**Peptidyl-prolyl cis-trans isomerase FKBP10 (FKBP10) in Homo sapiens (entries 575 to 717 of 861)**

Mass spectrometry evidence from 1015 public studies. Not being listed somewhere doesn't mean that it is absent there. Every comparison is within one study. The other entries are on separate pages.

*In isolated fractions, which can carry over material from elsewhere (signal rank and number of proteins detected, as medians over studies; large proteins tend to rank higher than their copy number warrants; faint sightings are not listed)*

- adipocytes, culture medium: no. 220 of 1600 (1 study)
- U2OS cells, mitochondria: no. 260 of 2100 (1 study)
- SH-SY5Y cells, cell surface: no. 280 of 2300 (1 study)
- MIA PaCa-2 cells, culture medium: no. 200 of 1100 (1 study)
- engineered vascular tissue, ECM-enriched extract (guanidine): no. 550 of 7800 (1 study)
- adipose-derived mesenchymal stromal cells, culture medium: no. 190 of 880 (3 studies, 65 to 260)
- kidney organoids, extracellular matrix: no. 380 of 3500 (1 study)
- fibroblasts, culture medium: no. 160 of 620 (1 study)
- HEK293 cells, soluble fraction: no. 420 of 4300 (1 study)
- SK-N-BE(2)-C cells, plasma membrane: no. 480 of 4900 (1 study)
- Kelly cells, plasma membrane: no. 400 of 3400 (1 study)
- bone marrow mesenchymal stem cells, culture medium: no. 210 of 870 (1 study)
- myotubes, culture medium: no. 350 of 2500 (1 study)
- IMR-90 cells, lysosomes: no. 270 of 1300 (1 study)
- mesenchymal stem cells, culture medium: no. 230 of 950 (1 study)
- SW1573 cells, culture medium: no. 250 of 970 (1 study)
- MRC-5 cells, membranes: no. 230 of 870 (1 study)
- HEK293F cells, cytoplasm: no. 600 of 5700 (1 study)
- IMR-5 cells, plasma membrane: no. 540 of 4500 (1 study)
- WI-26 fibroblasts, culture medium: no. 360 of 2000 (1 study)
- MDA-MB-231 cells, mitochondria: no. 380 of 2100 (1 study)
- LNCaP cells, extracellular vesicles: no. 530 of 3800 (1 study)
- MIA PaCa-2 cells, soluble fraction: no. 390 of 2000 (1 study)
- PC-3 cells, membranes: no. 610 of 4600 (1 study)
- fibroblasts, cytosol (Homo sapiens with Murine respirovirus): no. 700 of 5900 (1 study)
- fibroblasts, cytosol: no. 720 of 6100 (1 study)
- NLF cells, plasma membrane: no. 610 of 4300 (1 study)
- HepG2 cells, mitochondria: no. 380 of 1700 (1 study)
- NB-EBC1 cells, plasma membrane: no. 680 of 5000 (1 study)
- virions (Human betaherpesvirus 5 with Homo sapiens): no. 510 of 2800 (1 study)
- HEK293 cells, mitochondria: no. 570 of 3400 (5 studies, 540 to 1000)
- U2OS cells, mitochondrial membranes: no. 620 of 3600 (1 study)
- HEK293T cells, microsomes: no. 840 of 6400 (1 study)
- pancreatic cancer stem cells, culture medium: no. 400 of 1400 (1 study)
- iPSC-derived astrocytes, extracellular vesicles (Homo sapiens with JC polyomavirus): no. 650 of 3600 (1 study)
- SK-N-AS cells, plasma membrane: no. 730 of 4400 (1 study)
- trophectoderm stem cells, nanovesicles: no. 500 of 2100 (1 study)
- lung cancer cell lines, culture medium: no. 710 of 4100 (1 study)
- iPSC-derived cardiac fibroblast matrix, decellularized extracellular matrix: no. 850 of 5700 (1 study)
- colorectal cancer cell lines, culture medium: no. 720 of 4100 (1 study)
- NBL-S cells, plasma membrane: no. 800 of 4800 (1 study)
- T47D cells, mitochondria: no. 530 of 2100 (1 study)
- HEK293T cells, lysosomes: no. 620 of 2700 (1 study)
- trophectoderm stem cells, extracellular vesicles: no. 590 of 2300 (1 study)
- pancreatic cancer cell lines, culture medium: no. 790 of 4100 (1 study)
- SH-SY5Y cells, plasma membrane: no. 850 of 4600 (1 study)
- vascular smooth muscle cells, extracellular vesicles: no. 780 of 3900 (1 study)
- HUVEC, culture medium: no. 710 of 3100 (1 study)
- 3D bone model, culture medium: no. 620 of 2300 (1 study)
- PANC-1 cells, culture medium: no. 590 of 2000 (2 studies, 370 to 820)
- HEK293T cells, mitochondria: no. 720 of 2900 (1 study)
- umbilical vein endothelial cells, mitochondria: no. 760 of 2900 (1 study)
- glioblastoma cells, culture medium: no. 680 of 2300 (1 study)
- induced pluripotent stem cells, mitochondria-enriched membranes: no. 840 of 3300 (1 study)
- A549 cells, early endosomes (Homo sapiens with Influenza A virus): no. 1300 of 7400 (1 study)
- iPSC-derived astrocytes, extracellular vesicles: no. 880 of 3600 (1 study)
- U2OS cells, mitochondria-enriched membranes: no. 940 of 3900 (1 study)
- BEAS-2B cells, cytoplasm: no. 1000 of 3800 (1 study)
- neuroblastoma xenograft, plasma membrane: no. 1100 of 4300 (1 study)
- HEK293 cells, nucleoplasm: no. 1200 of 4000 (1 study)
- A549 cells, late endosomes (Homo sapiens with Influenza A virus): no. 1600 of 7200 (1 study)
- LAPC-4 cells, extracellular vesicles: no. 1500 of 5600 (1 study)
- NGP cells, plasma membrane: no. 1500 of 5500 (1 study)
- IMR-90 cells, insoluble fraction: no. 1800 of 7300 (1 study)

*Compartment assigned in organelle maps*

- endoplasmic reticulum: Flp-In 293 cells, MRC-5 cells, fibroblasts, HFFF2 cells, U2OS cells, HEK293 cells, SGBS adipocytes, iNeurons, A549 cells

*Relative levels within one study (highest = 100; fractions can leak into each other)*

- soft tissue cancer cell lines 100, biliary tract cancer cell lines 76, central nervous system cancer cell lines 69, autonomic ganglia cancer cell lines 55, down to haematopoietic and lymphoid cancer cell lines 8
- PC-3 cells 100, ABC-1 cells 94, RERF-LC-KJ cells 10
- HBMEC/ciB cells crude membranes 100, HBMEC/ciB cells plasma membrane 61, hCMEC/D3 cells crude membranes 56, hCMEC/D3 cells plasma membrane 34
- BT-549 cells 100, SK-BR-3 cells 68, LCC2 cells 67, HCC70 cells 62, down to MCF7 cells 23
- HCC38 cells 100, CAL-51 cells 46, BT-20 cells 42, SUM149PT cells 38, down to MCF7 cells 19
- BT-549 cells 100, HCC1937 cells 77, HCC2157 cells 71, MDA-MB-453 cells 33, down to MDA-MB-231 cells 19
- neural progenitor cells 100, induced pluripotent stem cells 84, cortical neurons 15
- hepatic stellate cells 100, liver sinusoidal endothelial cells 30
- foreskin fibroblasts 100, embryoid bodies 32, induced pluripotent stem cells 27
- induced pluripotent stem cells 100, RKO cells 53, HT-29 cells 33
- foreskin fibroblasts 100, embryoid bodies 45, embryonic stem cells 41
- foreskin fibroblasts 100, embryonic stem cells 41, embryoid bodies 37
- HEL92.1.7 cells 100, SET-2 cells 45
- RPMI-7951 cells 100, G-361 cells 74, SK-MEL-3 cells 57, A375 cells 52, down to SK-MEL-1 cells 15
- TT cells 100, KYSE-270 cells 41, SU.86.86 cells 39, COR-L24 cells 1
- foreskin fibroblasts 100, 2102Ep cells 30, embryonic stem cells 15
- iPSC-derived endothelial cells 100, HUVEC 34, induced pluripotent stem cells 24
- fractions of trophectoderm stem cells: whole 100, extracellular vesicles 40, nanovesicles 40
- SK-N-AS cells 100, HEK293T cells 40, CAL-33 cells 8, Jurkat cells 2
- skull 100, pelvis 41, vertebra 39
- stromal vascular fraction 100, white adipose tissue 37
- RPE1 cells 100, U2OS cells 73, HEK293T cells 51, HCT116 cells 21
- SNU-182 cells 100, HLF cells 39, SNU-387 cells 36, HLE cells 35, down to PH5CH hepatocytes 18
- NCI-H2030 cells 100, SK-MEL-147 cells 63, LPS141 cells 50, BLM cells 36, down to MCF7 cells 2
- cancer-associated fibroblasts culture medium 100, colorectal cancer cell lines culture medium 25, lung cancer cell lines culture medium 25, pancreatic cancer cell lines culture medium 24
- MIA PaCa-2 cells 100, SW1990 cells 26, HPAC cells 15, PANC-1 cells 13, down to Panc 10.05 cells 8
- LNCaP cells 100, MCF7 cells 97, RKO cells 62, A549 cells 57, down to Jurkat cells 1
- SNU-182 cells 100, HLF cells 39, SNU-387 cells 36, HLE cells 35, down to PH5CH cells 18
- NCI-H1437 cells culture medium 100, NCI-H23 cells culture medium 29, NCI-H1975 cells culture medium 23
- astrocytes 100, GIN8 cells 51, GIN28 cells 35, GIN31 cells 31
- pancreatic stellate cells 100, PANC-1 and stellate cell co-culture 82, PANC-1 cells 36
- pancreatic stellate cells 100, PANC-1 and stellate cell co-culture 42, PANC-1 cells 24
- KURAMOCHI cells 100, A2780 cells 82, ES-2 cells 56, JHOC-5 cells 31, down to OVSAHO cells 2
- fractions of neural stem cells: cytosol 100, whole 92, nucleus 25
- BT-549 cells 100, MCF10A cells 14, MDA-MB-231 cells 1
- fractions of HEK293T cells: REEP5-positive ER membrane vesicles 100, microsomes 15, whole 6
- fractions of HEK293T cells: SEC61b-positive ER membrane vesicles 100, microsomes 24, whole 12

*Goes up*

- 6 Gy irradiation (48 h) vs untreated, in PBRM1 knockout cells, in human 1BR3-hTERT immortalized fibroblasts: 1.6-fold (n=2)
- bleomycin (60 ug/mL, 72 h) vs DMSO control, in human A549 lung adenocarcinoma cells: 1.5-fold (n=5)
- doxycycline-induced EWSR1-FLI1 knockdown vs untreated, in human A673 Ewing sarcoma cells with doxycycline-inducible EWSR1-FLI1 shRNA: 2.1-fold (n=3)
- ulcerative colitis affected area vs control, in ascending colon biopsies from pediatric patients: 2.8-fold (n=30)
- triple-negative breast tumor vs matched adjacent non-tumor tissue, in surgically resected breast tissue from patients with triple-negative breast cancer: 2.6-fold (n=9)
- BT-549 triple-negative breast cancer cells vs non-tumorigenic MCF-10A cells, in human BT-549 breast cancer cells vs human MCF-10A breast epithelial cells: 7.2-fold (n=9)
- development group (neonates and infants) vs children and adults, in brain microvessels isolated from post-mortem human cortex: 6-fold (n=10)
- day 25 vs day 0 of differentiation, in human cerebral organoids derived from stem cells: 1.7-fold (n=4)
- primary colorectal cancer tumour vs normal colon tissue, in formalin-fixed paraffin-embedded tissue from colorectal cancer patients: 5.6-fold (n=16)
- primary colorectal carcinoma vs normal adjacent mucosa, in colon tissue of patients with metastatic colorectal cancer: 3.6-fold (n=4)
- colorectal cancer tumor vs adjacent normal tissue, in colon tissue from colorectal cancer patients: 3.6-fold (n=45)
- colorectal cancer vs adenoma, in colorectal carcinoma tissue vs colorectal adenoma tissue: 2.7-fold (n=30)
- colorectal adenocarcinoma vs matched benign colonic mucosa, in colorectal adenocarcinoma tissue of colorectal cancer patients vs colonic mucosa of colorectal cancer patients: 5.9-fold (n=15)
- invasive carcinoma vs FOXJ1-negative epithelium, in laser-microdissected epithelial cells from human fallopian tube lesions and high-grade serous carcinoma: 2.8-fold (n=6)
- ATP5MG-tFT expression vs no fusion protein, in human HEK293 Flp-In T-REx cells: 1.8-fold (n=4)
- ATP5MG-tFT vs ILE-Deg-tFT expression, in human HEK293 Flp-In T-REx cells: 2.4-fold (n=4)
- ATP5F1B knockout vs wild type, in human HEK293 cells: 1.5-fold (n=3)
- day 12 of hepatogenic differentiation vs day 0 undifferentiated, in human induced pluripotent stem cells undergoing hepatogenic differentiation: 2-fold (n=4)
- vaccinia virus infection (18 h) vs mock, in human HFFF-TERT fibroblasts, cell-surface glycoprotein enrichment: 1.9-fold (n=2)
- miR-940 overexpression vs control pre-miR transfection, in human HT-1080 fibrosarcoma cells: 1.6-fold (n=4)
- FAM134A/B/C, TEX264 and CCPG1 quintuple knockout vs wild type, in day-12 induced neurons derived from human H9 embryonic stem cells: 1.3-fold (n=3)
- ATG12 knockout vs wild type, in human H9 embryonic stem cell-derived induced neurons at day 20 of differentiation: 1.5-fold (n=4)
- JC polyomavirus infection (day 21) vs mock infection, in small extracellular vesicles from the supernatant of human iPSC-derived astrocytes: 1.8-fold (n=4)
- TNFα and IL-1β stimulation (14 days) vs unstimulated, in small extracellular vesicles from the supernatant of human iPSC-derived astrocytes: 2.1-fold (n=5)
- pro-fibrotic conditions (no bFGF, higher seeding density) vs control (bFGF), in decellularized extracellular matrix deposited by iPSC-derived cardiac fibroblasts: 2.5-fold (n=3)
- day 60 vs day 5 of maturation, cTnC D65A mutant, in human iPSC-derived cardiomyocytes: 2.1-fold (n=3)
- iPSC-derived endothelial cells (day 21) vs undifferentiated iPSCs, in human iPSC-derived endothelial cells vs human induced pluripotent stem cells: 4.4-fold (n=3)
- day 11 of differentiation vs day 0 iPSCs, in human Ff-I01 iPSCs differentiated into hepatocyte-like cells in 2D culture: 1.9-fold (n=3)
- day 13 of differentiation vs day 0 iPSCs, in human Ff-I01 iPSCs differentiated into hepatocyte-like cells in 2D culture: 3.7-fold (n=3)
- day 17 of differentiation vs day 0 iPSCs, in human Ff-I01 iPSCs differentiated into hepatocyte-like cells in 2D culture: 3.6-fold (n=2)
- day 21 of differentiation vs day 0 iPSCs, in human Ff-I01 iPSCs differentiated into hepatocyte-like cells in 2D culture: 2.2-fold (n=3)
- chronic BRAF-inhibitor resistant vs parental, both DMSO-treated, in human K029A melanoma cells: 2.4-fold (n=3)
- imatinib-resistant ImR vs parental K562, both drug-free, in human K562 chronic myeloid leukemia cells and their imatinib-resistant derivative ImR: 3.4-fold (n=4)
- hepatocellular carcinoma tumor vs adjacent non-tumor tissue, in liver tissue from patients with hepatocellular carcinoma: 2.7-fold (n=124)
- lymphocyte-rich hepatocellular carcinoma vs adjacent normal tissue, in formalin-fixed paraffin-embedded liver tissue from patients with hepatocellular carcinoma: 10-fold (n=13)
- hepatocellular carcinoma tumor vs adjacent non-tumorous liver, in immune cell-depleted cell pellets (tumor, hepatocyte and stromal cells) from liver tissue of patients with hepatocellular carcinoma: 5-fold (n=29)
- LNCaP prostate cancer cells vs benign RWPE-1 cells, both in MEM, in human LNCaP prostate cancer cells vs human RWPE-1 benign prostate epithelial cells: 3-fold (n=3)
- lung tumor vs normal tumor-adjacent tissue, in lung tissue of non-small cell lung cancer patients: 2.9-fold (n=25)
- TGF-β1 (10 days) vs untreated, in human MCF10A cells: 1.7-fold (n=2)
- long-term estrogen-deprived (LTED) vs parental, both serum-starved and unstimulated, in human MCF7 breast cancer cells: 6.4-fold (n=3)
- tamoxifen-resistant (TAMR) vs parental, both serum-starved and unstimulated, in human MCF7 breast cancer cells: 2.4-fold (n=3)